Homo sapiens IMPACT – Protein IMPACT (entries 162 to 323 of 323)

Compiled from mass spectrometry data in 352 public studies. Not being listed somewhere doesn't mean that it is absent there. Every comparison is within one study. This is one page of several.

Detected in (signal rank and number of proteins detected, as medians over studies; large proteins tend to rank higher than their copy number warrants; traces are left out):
- MD55A3 cells  #4400 of 7700 (1 study)
- SW480 cells  #4700 of 8500 (3 studies, 4200 to 6200)
- SUM159PT cells  #4200 of 6800 (2 studies, 3700 to 4700)
- colon cancer cells  #4000 of 6100 (1 study)
- KG-1 cells  #3900 of 6000 (1 study)
- pelvis bone marrow  #3800 of 5500 (1 study)
- primary hepatocytes  #3700 of 5400 (2 studies, 3400 to 4100)
- COR-L24 cells  #4700 of 8500 (1 study)
- liver metastasis  #4300 of 7000 (1 study)
- fibroblasts  #4300 of 7200 (2 studies, 3400 to 5200)
- EBC-1 cells  #4300 of 7100 (1 study)
- colorectal tumor  #5100 of 10000 (1 study)
- PLB-985 cells  #3900 of 5900 (1 study)
- cerebral cortex  #3800 of 5500 (1 study)
- pericytes  #4100 of 6500 (1 study)
- KG-1a cells  #4000 of 6000 (1 study)
- NCI-H1568 cells  #4300 of 7200 (1 study)
- iPSC-derived cardiac cells  #4300 of 6800 (1 study)
- U2OS cells  #4400 of 7400 (1 study)
- midbrain organoids  #4100 of 6300 (1 study)
- A375R cells  #3900 of 5600 (1 study)
- fibroblasts (Homo sapiens with Human betaherpesvirus 5)  #4300 of 6900 (1 study)
- pericytes (Homo sapiens with Human immunodeficiency virus 1 with Severe acute respiratory syndrome coronavirus 2)  #4200 of 6500 (1 study)
- jejunal enteroids  #4300 of 6700 (1 study)
- pericytes (Homo sapiens with Severe acute respiratory syndrome coronavirus 2)  #4200 of 6500 (1 study)
- GSC456 glioblastoma stem cells  #4400 of 7000 (1 study)
- A-498 cells  #4500 of 7400 (1 study)
- Merkel cell carcinoma xenograft tumor (Homo sapiens with Mus musculus)  #5400 of 11000 (1 study)
- MDA-MB-468 cells  #5400 of 11000 (1 study)
- kidney endothelial cells  #4800 of 8500 (1 study)
- liver endothelial cells  #4800 of 8400 (1 study)
- blood outgrowth endothelial cells  #4800 of 8300 (1 study)
- iPSC-derived neuronal cells  #4600 of 7600 (1 study)
- exocrine pancreas parenchyma  #4100 of 5900 (1 study)
- embryonic stem cells  #5000 of 9000 (3 studies, 3800 to 5400)
- medulloblastoma tumor  #4800 of 8300 (1 study)
- DLD-1 cells  #5000 of 8900 (3 studies, 1900 to 5200)
- HEK293 cells  #4700 of 7700 (14 studies, middle half 4200 to 5000)
- brain endothelial cells  #4900 of 8500 (1 study)
- HAP1 cells  #4500 of 7200 (5 studies, 4200 to 5800)
- lung endothelial cells  #4900 of 8500 (1 study)
- foreskin fibroblasts  #5100 of 9000 (1 study)
- bone marrow mesenchymal stromal cells  #4100 of 5800 (1 study)
- WM239A cells  #4500 of 7200 (1 study)
- TIG-3 cells  #4400 of 6700 (1 study)
- OCI-AML5 cells  #4100 of 5900 (1 study)
- aortic endothelial cells  #5000 of 8600 (1 study)
- articular chondrocytes  #4600 of 7200 (1 study)
- HaCaT cells (Homo sapiens with Human alphaherpesvirus 1)  #4400 of 6600 (1 study)
- MDA-MB-231 cells  #4900 of 8200 (4 studies, 3200 to 6300)
- OCI-AML3 cells  #4200 of 6000 (1 study)
- tumor  #4300 of 6200 (1 study)
- iPSC-derived dopaminergic neurons  #5100 of 8800 (1 study)
- iPSC-derived midbrain progenitor cells  #4400 of 6700 (1 study)
- colorectal cancer organoids  #4300 of 6400 (1 study)
- kidney cortex  #4300 of 6200 (1 study)
- ovarian clear cell carcinoma cells  #4300 of 6100 (1 study)
- Mast97 cells  #5100 of 8700 (1 study)
- SW620 cells  #4500 of 6800 (1 study)
- Calu-3 cells (Homo sapiens with Severe acute respiratory syndrome coronavirus 2)  #4700 of 7500 (2 studies, 4600 to 4800)
- MCF10A cells  #4700 of 7400 (3 studies, 3300 to 4800)
- medulloblastoma  #4800 of 7700 (2 studies)
- LNCaP AI cells  #4500 of 6700 (1 study)
- metastatic pancreatic ductal adenocarcinoma tumor  #4600 of 7000 (1 study)
- LS180 cells  #5800 of 11000 (1 study)
- breast  #4800 of 7300 (1 study)
- SK-MEL-2 cells  #4500 of 6600 (1 study)
- pancreatic islets  #4700 of 6900 (1 study)
- LPS141 cells  #4600 of 6600 (1 study)
- mammary xenograft tumor (Homo sapiens with Mus musculus)  #5100 of 8100 (1 study)
- KBM-7 cells  #4900 of 7500 (1 study)
- iPSC-derived astrocytes (Homo sapiens with JC polyomavirus)  #4900 of 7600 (1 study)
- BLM cells  #5000 of 7700 (1 study)
- TT cells  #5200 of 8100 (1 study)
- MAST109 cells  #5400 of 8700 (1 study)
- 293T cells (Homo sapiens with Severe acute respiratory syndrome coronavirus 2)  #5100 of 7600 (1 study)
- JJN-3 cells  #5400 of 8400 (1 study)
- iPSC-derived neural cells  #5400 of 8300 (1 study)
- 293T cells  #5200 of 7600 (1 study)
- LP-1 cells  #5500 of 8100 (1 study)
- KCNR cells  #5800 of 8700 (1 study)
- SK-MEL-147 cells  #5600 of 8000 (1 study)
- cultured cancer cells  #5800 of 8300 (1 study)
- T-REx-293 cells  #6000 of 8900 (1 study)
- PSN1 cells  #6100 of 8900 (1 study)
- SNU-C5 cells (Homo sapiens with Escherichia coli)  #6400 of 9100 (1 study)

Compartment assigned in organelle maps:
- cytosol  HEK293 cells, SGBS adipocytes, SGBS preadipocytes
- nucleus (UniProt gives cytoplasm)  U2OS cells

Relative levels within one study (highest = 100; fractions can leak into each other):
- HCC38 cells 100, HCC1143 cells 57, HCC1419 cells 52, T47D cells 49, down to BT-20 cells 25
- MM1 cells 100, HL-60 cells 55, MM6 cells 53, Mono-Mac-6 cells 50, down to U-937 cells 16
- G-361 cells 100, SK-MEL-3 cells 65, A375 cells 57, SH-4 cells 43, down to SK-MEL-1 cells 30
- P30-OHKUBO cells 100, NALM-16 cells 94, Kasumi-2 cells 82, LC4-1 cells 76, down to MOLT-13 cells 3
- HCT116 cells 100, HEK293T cells 84, RPE1 cells 84, U2OS cells 25
- HLF cells 100, SNU-182 cells 97, HLE cells 85, SNU-387 cells 65, down to PH5CH hepatocytes 12
- MIA PaCa-2 cells 100, PANC-1 cells 77, AsPC-1 cells 68, HPAC cells 23, down to Panc 10.05 cells 21
- LNCaP cells 100, MCF7 cells 27, GAMG cells 21, RKO cells 15, down to Jurkat cells 2
- HLF cells 100, SNU-182 cells 97, HLE cells 85, SNU-387 cells 64, down to PH5CM-LTb1 cells 5
- fractions of neural stem cells: whole 100, cytosol 98, nucleus 43

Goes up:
- human 22Rv1 prostate cancer cells vs human RWPE-1 benign prostate epithelial cells; 22Rv1 prostate cancer cells vs benign RWPE-1 cells, both in MEM: 3.1× (n=3)
- human A549 cells; PR8 wild-type influenza A virus infection vs mock: 1.6× (n=6)
- human Calu-3 cells; SARS-CoV-2 infection (24 h) vs mock: 1.8× (n=3)
- human HCC827 lung adenocarcinoma cells; gefitinib-resistant HCC827/GR vs parental HCC827: 2× (n=3)
- human HCT116 colorectal cancer cells; BRG1 knockout after 8 months vs early time point: 1.3× (n=2)
- human HEK293 cells; ATP5F1B knockout vs wild type: 1.5× (n=3)
- human HEK293T cells; MG132 vs DMSO in complete medium: 1.9× (n=4)
- H9 human embryonic stem cells differentiating into induced neurons by NGN2 induction; day 2 vs day 0 of neuronal differentiation: 1.4× (n=2)
- H9 human embryonic stem cells differentiating into induced neurons by NGN2 induction; day 4 vs day 0 of neuronal differentiation: 1.6× (n=2)
- H9 human embryonic stem cells differentiating into induced neurons by NGN2 induction; day 6 vs day 0 of neuronal differentiation: 1.4× (n=2)
- human KOLF2.1J iPSCs differentiated into neurons in culture; day 10 of neuronal differentiation vs undifferentiated iPSCs: 2.8× (n=5)
- human KOLF2.1J iPSCs differentiated into neurons in culture; day 14 of neuronal differentiation vs undifferentiated iPSCs: 2.3× (n=5)
- human KOLF2.1J iPSCs differentiated into neurons in culture; day 21 of neuronal differentiation vs undifferentiated iPSCs: 7.2× (n=5)
- human KOLF2.1J iPSCs differentiated into neurons in culture; day 28 of neuronal differentiation vs undifferentiated iPSCs: 6.2× (n=5)
- immortalized human KM155C25 skeletal muscle satellite cells; differentiation day 3 (72 h) vs proliferating myoblasts (day -1): 1.3× (n=3)
- immortalized human KM155C25 skeletal muscle satellite cells; differentiation day 4 (96 h) vs proliferating myoblasts (day -1): 1.4× (n=3)
- human LNCaP prostate cancer cells vs human RWPE-1 benign prostate epithelial cells; LNCaP prostate cancer cells vs benign RWPE-1 cells, both in MEM: 4.4× (n=3)
- human MCF7 breast cancer cells; STARD7 shRNA knockdown vs control shRNA: 1.8× (n=3)
- human MDA-MB-231 breast cancer cells; palbociclib (7 days) vs DMSO, in serum-containing medium: 1.4× (n=2)
- human MDA-MB-231 breast cancer cells; palbociclib (7 days) vs DMSO, serum-free medium for the last 24 h: 1.5× (n=3)
- human MOLM-14 acute myeloid leukemia cells; crenolanib plus HPI-1 combination vs DMSO control: 1.4× (n=3)
- human OCI-Ly18 diffuse large B cell lymphoma cells; DOT1L inhibitor plus EZH2 inhibitor vs DMSO: 1.5× (n=4)
- human OCI-Ly8 diffuse large B cell lymphoma cells; DOT1L inhibitor plus EZH2 inhibitor vs DMSO: 1.7× (n=4)
- human OV231 ovarian cancer cells; wheldone (1 µM, 24 h) vs DMSO: 1.6× (n=3)
- human OVCAR-8 ovarian cancer cells; ATG9A knockout vs sgGAL4 control: 1.6× (n=3)
- human PC3 prostate cancer cells vs human RWPE-1 benign prostate epithelial cells; PC3 prostate cancer cells vs benign RWPE-1 cells, both in MEM: 1.6× (n=3)
- human ReNcell neural stem cells differentiated into neurons; day 8 vs day 0 of neuronal induction, 2D culture: 1.8× (n=2)
- human ReNcell neural stem cells differentiated into neurons; day 18 vs day 0 of neuronal induction, 2D culture: 1.8× (n=2)
- human ReNcell neural stem cells differentiated into neurons; day 3 vs day 0 of neuronal induction, 3D culture: 1.5× (n=2)
- human ReNcell neural stem cells differentiated into neurons; day 8 vs day 0 of neuronal induction, 3D culture: 1.7× (n=2)
- human ReNcell neural stem cells differentiated into neurons; day 18 vs day 0 of neuronal induction, 3D culture: 1.8× (n=2)
- human SH-SY5Y neuroblastoma cells; heterozygous USP7 knockout vs wild type, undifferentiated: 1.5× (n=3)
- human SK-N-BE2 neuroblastoma cells expressing Cas9; MPP8 knockout vs non-targeting control: quantified only in MPP8 knockout (n=3)
- human pluripotent stem cells differentiating into cerebral organoids; 4 days vs 0 min of differentiation: 1.4× (n=4)
- human pluripotent stem cells differentiating into cerebral organoids; 8 days vs 0 min of differentiation: 1.5× (n=4)
- human naive pluripotent stem cells differentiated in 2D culture toward trophectoderm; 2% DMSO vs N2B27 medium without DMSO: 1.5×
- human U251 glioblastoma cells under continuous temozolomide treatment; temozolomide for 6 days vs untreated: 1.7× (n=5)
- human WERI-RB1 retinoblastoma cells; etoposide-resistant WERI-ETOR vs parental WERI-RB1: 1.7× (n=5)

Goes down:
- primary B cells isolated from human peripheral blood and cultured; EBV infection (28 days) vs uninfected: 2.2× (n=3)
- human HEK293T cells; cPDS vs untreated: 1.6× (n=5)
- human HFFF-TERT fibroblasts; MG132 (from 2 h after infection) vs no MG132, in vaccinia virus infection at 12 h: 1.3× (n=3)
- human HT-1080 fibrosarcoma cells; RSL3 vs vehicle (DMSO): 1.3× (n=3)
- human iPSC-derived NGN2-induced glial-free excitatory neurons (igNeurons) differentiated from iPSCs; 9 days of differentiation vs undifferentiated iPSCs: 6.3× (n=3)
- human iPSC-derived cells carrying doxycycline-inducible NGN2, cultured feeder-free; day 7 of neuronal induction vs undifferentiated iPSCs: 2.1× (n=3)
- laser-microdissected inner epidermis (excluding stratum corneum) of human skin biopsies; lesional psoriasis skin vs healthy control skin: 1.8× (n=8)
- human Ff-I01 iPSCs differentiated into hepatocyte-like cells in 2D culture; day 4 of differentiation vs day 0 iPSCs: 2.2× (n=2)
- human Ff-I01 iPSCs differentiated into hepatocyte-like cells in 2D culture; day 7 of differentiation vs day 0 iPSCs: 4.1× (n=3)
- human Ff-I01 iPSCs differentiated into hepatocyte-like cells in 2D culture; day 9 of differentiation vs day 0 iPSCs: 3.1× (n=3)
- human Ff-I01 iPSCs differentiated into hepatocyte-like cells in 2D culture; day 11 of differentiation vs day 0 iPSCs: 3.2× (n=3); this study has 3 more such comparisons
- human MDA-MB-231 breast cancer cells; WEHI-092 (6 h) vs DMSO: 1.5× (n=5)
- human OE33 oesophageal adenocarcinoma cells; radioresistant OE33R vs parental radiosensitive OE33P: 1.5× (n=4)
- human PaTu-8902 pancreatic cancer cells; 5 uM brequinar (24 h) vs DMSO: 1.3× (n=3)
- human PaTu-8902 pancreatic cancer cells; 500 nM brequinar (7 days) vs DMSO: 2.1× (n=3)
- human PaTu-8902 pancreatic cancer cells; 5 uM brequinar (7 days) vs DMSO: 1.9× (n=3)
- human induced pluripotent stem cell-derived retinal pigment epithelium monolayers; 12 h after enzymatic dissociation vs undissociated monolayer: 1.4× (n=3)
- human induced pluripotent stem cell-derived retinal pigment epithelium monolayers; 48 h after enzymatic dissociation vs undissociated monolayer: 1.6× (n=3)
- human RPE1 cells arrested in G1 with palbociclib; palbociclib alone (enlarged) vs palbociclib plus Torin1 for 6 days: 1.3× (n=3)

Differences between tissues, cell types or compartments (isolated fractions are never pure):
- Homo sapiens CD4+ T cells; nucleus vs cytosol, resting cells: 6.6× lower (n=3)
- Homo sapiens CD4+ T cells; membrane/organelle fraction vs cytosol, resting cells: 4× lower (n=3)
- Homo sapiens; foreskin fibroblasts vs HS980 embryonic stem cells: 1.5× higher (n=3)
- human HEK293T cells expressing cleavable epitope-tagged REEP5; microsomes vs cell lysate: 1.5× lower (n=3)
- Homo sapiens; HLE cells vs PH5CH hepatocytes: 6.5× higher (n=3)
- human neural stem cells; nucleus vs whole cell input: 2.3× lower (n=4)
- human neural stem cells; nucleus vs cytosol: 2.2× lower (n=4)